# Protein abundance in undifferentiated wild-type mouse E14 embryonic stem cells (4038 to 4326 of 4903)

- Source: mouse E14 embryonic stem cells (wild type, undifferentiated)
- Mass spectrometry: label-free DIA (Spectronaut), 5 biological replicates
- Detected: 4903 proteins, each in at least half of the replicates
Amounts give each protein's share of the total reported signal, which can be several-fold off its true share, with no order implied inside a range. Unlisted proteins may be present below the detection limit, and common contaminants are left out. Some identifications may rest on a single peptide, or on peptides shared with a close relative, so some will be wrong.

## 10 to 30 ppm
gene_name	name
Aagab	Alpha- and gamma-adaptin-binding protein p34
Abcb6	ATP-binding cassette sub-family B member 6
Abraxas2	BRISC complex subunit Abraxas 2
Acadsb	Short/branched chain specific acyl-CoA dehydrogenase, mitochondrial
Adat1	tRNA-specific adenosine deaminase 1
Adprm	Manganese-dependent ADP-ribose/CDP-alcohol diphosphatase
Agpat2	1-acyl-sn-glycerol-3-phosphate acyltransferase beta
Amd2/Amd1	S-adenosylmethionine decarboxylase proenzyme 2
Amdhd2	N-acetylglucosamine-6-phosphate deacetylase
Araf	Serine/threonine-protein kinase A-Raf
Arhgef18	Rho guanine nucleotide exchange factor 18
Arl2bp	ADP-ribosylation factor-like protein 2-binding protein
Ascc2	Activating signal cointegrator 1 complex subunit 2
Bag5	BAG family molecular chaperone regulator 5
Bard1	BRCA1-associated RING domain protein 1
Bclaf3	BCLAF1 and THRAP3 family member 3
Bdh2	Dehydrogenase/reductase SDR family member 6
Bend3	BEN domain-containing protein 3
Ccnb2	G2/mitotic-specific cyclin-B2
Cdc42se2	CDC42 small effector protein 2
Cdk5	Cyclin-dependent kinase 5
Cdkal1	Threonylcarbamoyladenosine tRNA methylthiotransferase
Cep170	Centrosomal protein of 170 kDa
Cert1	Ceramide transfer protein
Chd2	Chromodomain-helicase-DNA-binding protein 2
Chka	Choline kinase alpha
Cnnm1	Metal transporter CNNM1
Commd5	COMM domain-containing protein 5
Commd6	COMM domain-containing protein 6
Cpt2	Carnitine O-palmitoyltransferase 2, mitochondrial
Crabp1	Cellular retinoic acid-binding protein 1
Ctsa	Lysosomal protective protein
Cwf19l2	CWF19-like protein 2
Cybc1	Cytochrome b-245 chaperone 1
Dcaf7	DDB1- and CUL4-associated factor 7
Ddx31	ATP-dependent DNA helicase DDX31
Decr2	Peroxisomal 2,4-dienoyl-CoA reductase [(3E)-enoyl-CoA-producing]
Desi2	Deubiquitinase DESI2
Dhtkd1	2-oxoadipate dehydrogenase complex component E1
Epcam	Epithelial cell adhesion molecule
Ess2	Splicing factor ESS-2 homolog
Exoc1	Exocyst complex component 1
Exoc2	Exocyst complex component 2
Fads1	Acyl-CoA (8-3)-desaturase
Fah	Fumarylacetoacetase
Fam118b	Protein FAM118B
Fancd2	Fanconi anemia group D2 protein homolog
Fbxo15	F-box only protein 15
Flot1	Flotillin-1
Fpgs	Folylpolyglutamate synthase, mitochondrial
Fsd1	Fibronectin type III and SPRY domain-containing protein 1
Gak	Cyclin-G-associated kinase
Gga3	ADP-ribosylation factor-binding protein GGA3
Gng2	Guanine nucleotide-binding protein G(I)/G(S)/G(O) subunit gamma-2
Gng3	Guanine nucleotide-binding protein G(I)/G(S)/G(O) subunit gamma-3
Gon4l	GON-4-like protein
Gtf3c2	General transcription factor 3C polypeptide 2
Gusb	Beta-glucuronidase
Igfbp6	Insulin-like growth factor-binding protein 6
Inpp1	Inositol polyphosphate 1-phosphatase
Ints14	Integrator complex subunit 14
Ints15	Integrator complex subunit 15
Isca2	Iron-sulfur cluster assembly 2 homolog, mitochondrial
Iscu	Iron-sulfur cluster assembly enzyme ISCU
Kdm5c	Lysine-specific demethylase 5C
Kmt2b	Histone-lysine N-methyltransferase 2B
L2hgdh	L-2-hydroxyglutarate dehydrogenase, mitochondrial
Lama1	Laminin subunit alpha-1
Lcmt2	tRNA wybutosine-synthesizing protein 4
Ldb1	LIM domain-binding protein 1
Lnpk	Endoplasmic reticulum junction formation protein lunapark
Lztfl1	Leucine zipper transcription factor-like protein 1
Mafg	Transcription factor MafG
Mastl	Serine/threonine-protein kinase greatwall
Med16	Mediator of RNA polymerase II transcription subunit 16
Med27	Mediator of RNA polymerase II transcription subunit 27
Mmgt1	ER membrane protein complex subunit 5
Mreg	Melanoregulin
Mtor	Serine/threonine-protein kinase mTOR
Mtres1	Mitochondrial transcription rescue factor 1
Myo9b	Unconventional myosin-IXb
Naa38	N-alpha-acetyltransferase 38, NatC auxiliary subunit
Nceh1	Neutral cholesterol ester hydrolase 1
Nqo2	Ribosyldihydronicotinamide dehydrogenase [quinone]
Nudt1	Oxidized purine nucleoside triphosphate hydrolase
Odc1	Ornithine decarboxylase
Ogfod1	Prolyl 3-hydroxylase OGFOD1
Osbpl1a	Oxysterol-binding protein-related protein 1
Pabir2	PABIR family member 2
Pafah2	Platelet-activating factor acetylhydrolase 2, cytoplasmic
Paxip1	PAX-interacting protein 1
Pcnt	Pericentrin
Phf8	Histone lysine demethylase PHF8
Pik3c3	Phosphatidylinositol 3-kinase catalytic subunit type 3
Pip4k2c	Phosphatidylinositol 5-phosphate 4-kinase type-2 gamma
Plekhh1	Pleckstrin homology domain-containing family H member 1
Pop7	Ribonuclease P protein subunit p20
Prkra	Interferon-inducible double-stranded RNA-dependent protein kinase activator A
Prmt6	Protein arginine N-methyltransferase 6
Prph	Peripherin
R3hcc1	R3H and coiled-coil domain-containing protein 1
Rcbtb1	RCC1 and BTB domain-containing protein 1
Rcor1	REST corepressor 1
Rdh13	Retinol dehydrogenase 13
Rfx1	MHC class II regulatory factor RFX1
Rnf126	E3 ubiquitin-protein ligase RNF126
Rpp25	Ribonuclease P protein subunit p25
Rps6ka3	Ribosomal protein S6 kinase alpha-3
Rps6kb1	Ribosomal protein S6 kinase beta-1
Rtf2	Replication termination factor 2
Sccpdh	Saccharopine dehydrogenase-like oxidoreductase
Scly	Selenocysteine lyase
Scyl2	SCY1-like protein 2
Sin3b	Paired amphipathic helix protein Sin3b
Slbp	Histone RNA hairpin-binding protein
Slc16a3	Monocarboxylate transporter 4
Slc38a2	Sodium-coupled neutral amino acid symporter 2
Slc6a6	Sodium- and chloride-dependent taurine transporter
Snx17	Sorting nexin-17
Sp3	Transcription factor Sp3
Stk4	Serine/threonine-protein kinase 4
Strn3	Striatin-3
Stx4	Syntaxin-4
Szrd1	SUZ RNA-binding domain-containing
Tacc2	Transforming acidic coiled-coil-containing protein 2
Tanc1	Protein TANC1
Tbcel	Tubulin-specific chaperone cofactor E-like protein
Tbl1xr1	F-box-like/WD repeat-containing protein TBL1XR1
Tdrd3	Tudor domain-containing protein 3
Tle3	Transducin-like enhancer protein 3
Tlk2	Serine/threonine-protein kinase tousled-like 2
Tmbim6	Bax inhibitor 1
Tmem126b	Complex I assembly factor TMEM126B, mitochondrial
Tmem9	Proton-transporting V-type ATPase complex assembly regulator TMEM9
Tnfrsf10b	Tumor necrosis factor receptor superfamily member 10B
Ttc33	Tetratricopeptide repeat protein 33
Ubxn6	UBX domain-containing protein 6
Ugp2	UTP--glucose-1-phosphate uridylyltransferase
Usf1	Upstream stimulatory factor 1
Usp22	Ubiquitin carboxyl-terminal hydrolase 22
Vamp7	Vesicle-associated membrane protein 7
Vcpip1	Deubiquitinating protein VCPIP1
Vps37a	Vacuolar protein sorting-associated protein 37A
Vps45	Vacuolar protein sorting-associated protein 45
Zfyve16	Zinc finger FYVE domain-containing protein 16
Zic3	Zinc finger protein ZIC 3
Zmym3	Zinc finger MYM-type protein 3
Znf143	Zinc finger protein 143
Znf511	Zinc finger protein 511
Znf532	Zinc finger protein 532

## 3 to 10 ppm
gene_name	protein_name
Aak1	AP2-associated protein kinase 1
Abhd11	sn-1-specific diacylglycerol lipase ABHD11
Abhd4	(Lyso)-N-acylphosphatidylethanolamine lipase
Abhd5	1-acylglycerol-3-phosphate O-acyltransferase ABHD5
Actn3	Alpha-actinin-3
Actr5	Actin-related protein 5
Adar	Double-stranded RNA-specific adenosine deaminase
Add3	Gamma-adducin
Aif1l	Allograft inflammatory factor 1-like
Aldh5a1	Succinate-semialdehyde dehydrogenase, mitochondrial
Apaf1	Apoptotic protease-activating factor 1
As3mt	Arsenite methyltransferase
Asap2	Arf-GAP with SH3 domain, ANK repeat and PH domain-containing protein 2
Atad5	ATPase family AAA domain-containing protein 5
Atf7ip	Activating transcription factor 7-interacting protein 1
Bet1l	BET1-like protein
Bin1	Myc box-dependent-interacting protein 1
Bnip3l	BCL2/adenovirus E1B 19 kDa protein-interacting protein 3-like
Bod1l	Biorientation of chromosomes in cell division protein 1-like 1
Brca1	Breast cancer type 1 susceptibility protein homolog
Brms1l	Breast cancer metastasis-suppressor 1-like protein
Camk2b	Calcium/calmodulin-dependent protein kinase type II subunit beta
Camsap3	Calmodulin-regulated spectrin-associated protein 3
Ccnl1	Cyclin-L1
Ccnl2	Cyclin-L2
Cdc42bpb	Serine/threonine-protein kinase MRCK beta
Cenpc	Centromere protein C
Clasp2	CLIP-associating protein 2
Clasrp	CLK4-associating serine/arginine rich protein
Clk4	Dual specificity protein kinase CLK4
Cmtm4	CKLF-like MARVEL transmembrane domain-containing protein 4
Coq5	2-methoxy-6-polyprenyl-1,4-benzoquinol methylase, mitochondrial
Coro7	Coronin-7
Csrp1	Cysteine and glycine-rich protein 1
Cyria	CYFIP-related Rac1 interactor A
Cyth1	Cytohesin-1
Dhdh	Trans-1,2-dihydrobenzene-1,2-diol dehydrogenase
Dnm3	Dynamin-3
Dpp9	Dipeptidyl peptidase 9
Dync2h1	Cytoplasmic dynein 2 heavy chain 1
Eapp	E2F-associated phosphoprotein
Elovl6	Very long chain fatty acid elongase 6
Eps15	Epidermal growth factor receptor substrate 15
Espl1	Separin
Ethe1	Persulfide dioxygenase ETHE1, mitochondrial
Fam83d	Protein FAM83D
Fastkd2	FAST kinase domain-containing protein 2, mitochondrial
Fdft1	Squalene synthase
Fhip2a	FHF complex subunit HOOK interacting protein 2A
Galt	Galactose-1-phosphate uridylyltransferase
Gbe1	1,4-alpha-glucan-branching enzyme
Gigyf1	GRB10-interacting GYF protein 1
Gmds	GDP-mannose 4,6 dehydratase
Gosr1	Golgi SNAP receptor complex member 1
Gpat4	Glycerol-3-phosphate acyltransferase 4
Gspt2	Eukaryotic peptide chain release factor GTP-binding subunit ERF3B
Gstp2	Glutathione S-transferase P 2
Haus3	HAUS augmin-like complex subunit 3
Hip1r	Huntingtin-interacting protein 1-related protein
Hmgcl	Hydroxymethylglutaryl-CoA lyase, mitochondrial
Igf2bp2	Insulin-like growth factor 2 mRNA-binding protein 2
Kansl2	KAT8 regulatory NSL complex subunit 2
Kdelr1	ER lumen protein-retaining receptor 1
Kdm6a	Lysine-specific demethylase 6A
Kif1a	Kinesin-like protein KIF1A
Klc1	Kinesin light chain 1
Lemd3	Inner nuclear membrane protein Man1
Lin28b	Protein lin-28 homolog B
Lmf2	Lipase maturation factor 2
Lrrc34	Leucine-rich repeat-containing protein 34
Man2c1	Alpha-mannosidase 2C1
Map1a	Microtubule-associated protein 1A
Map3k4	Mitogen-activated protein kinase kinase kinase 4
Mapkapk3	MAP kinase-activated protein kinase 3
Mcfd2	Multiple coagulation factor deficiency protein 2 homolog
Mcrs1	Microspherule protein 1
Med24	Mediator of RNA polymerase II transcription subunit 24
Melk	Maternal embryonic leucine zipper kinase
Mettl2	tRNA N(3)-cytidine methyltransferase METTL2
Mgme1	Mitochondrial genome maintenance exonuclease 1
Mia2	Melanoma inhibitory activity protein 2
Mical1	[F-actin]-monooxygenase MICAL1
Mllt11	Protein AF1q
Mospd2	Motile sperm domain-containing protein 2
Mtmr2	Phosphatidylinositol-3,5-bisphosphate 3-phosphatase MTMR2
Ndor1	NADPH-dependent diflavin oxidoreductase 1
Ndrg2	Protein NDRG2
Npat	Protein NPAT
Nucb2	Nucleobindin-2
Ormdl1/Ormdl2	ORM1-like protein 1
Pakap	PALM2-AKAP2 fusion protein
Parp12	Protein mono-ADP-ribosyltransferase PARP12
Pithd1	PITH domain-containing protein 1
Plekha1	Pleckstrin homology domain-containing family A member 1
Plxnb2	Plexin-B2
Pofut1	GDP-fucose protein O-fucosyltransferase 1
Polr3d	DNA-directed RNA polymerase III subunit RPC4
Ppp4r3b	Serine/threonine-protein phosphatase 4 regulatory subunit 3B
Psmc3ip	Homologous-pairing protein 2 homolog
Ptcd2	Pentatricopeptide repeat-containing protein 2, mitochondrial
Pxk	PX domain-containing protein kinase-like protein
Pxn	Paxillin
Q9D7E4	UPF0449 protein C19orf25 homolog
Rabac1	Prenylated Rab acceptor protein 1
Rabep2	Rab GTPase-binding effector protein 2
Ralb	Ras-related protein Ral-B
Rcn3	Reticulocalbin-3
Renbp	N-acylglucosamine 2-epimerase
Rilpl1	RILP-like protein 1
Rock1	Rho-associated protein kinase 1
Rtn4ip1	NAD(P)H oxidoreductase RTN4IP1, mitochondrial
Shprh	E3 ubiquitin-protein ligase SHPRH
Sinhcaf	SIN3-HDAC complex-associated factor
Slc20a2	Sodium-dependent phosphate transporter 2
Smarcal1	SWI/SNF-related matrix-associated actin-dependent regulator of chromatin subfamily A-like protein 1
Snx4	Sorting nexin-4
Sparc	SPARC
Spns1	Protein spinster homolog 1
Sqle	Squalene monooxygenase
Tab1	TGF-beta-activated kinase 1 and MAP3K7-binding protein 1
Taf6	Transcription initiation factor TFIID subunit 6
Taok1	Serine/threonine-protein kinase TAO1
Tfb1m	Dimethyladenosine transferase 1, mitochondrial
Thoc7	THO complex subunit 7 homolog
Tmem256	Transmembrane protein 256
Tmx4	Thioredoxin-related transmembrane protein 4
Tomm7	Mitochondrial import receptor subunit TOM7 homolog
Tor1a	Torsin-1A
Tradd	Tumor necrosis factor receptor type 1-associated DEATH domain protein
Ube2h	Ubiquitin-conjugating enzyme E2 H
Usb1	U6 snRNA phosphodiesterase 1
Vps13c	Intermembrane lipid transfer protein VPS13C
Washc2	WASH complex subunit 2
Wdr48	WD repeat-containing protein 48
Wwp2	NEDD4-like E3 ubiquitin-protein ligase WWP2
Zc3h8	Zinc finger CCCH domain-containing protein 8
Zfp292	Zinc finger protein 292
Zfpl1	Zinc finger protein-like 1
Znf771	Zinc finger protein 771